== GNB2 (G protein subunit beta 2) in Chlorocebus sabaeus ==

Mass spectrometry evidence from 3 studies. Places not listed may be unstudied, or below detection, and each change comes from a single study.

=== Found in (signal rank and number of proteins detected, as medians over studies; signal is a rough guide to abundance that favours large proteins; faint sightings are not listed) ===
- COS-7 cells  rank 1000 of 7900 (1 study)
- Vero E6 cells (Chlorocebus sabaeus with Severe acute respiratory syndrome coronavirus 2)  rank 2200 of 5300 (2 studies, 890 to 3500)
- Vero E6 cells  rank 3900 of 6100 (1 study)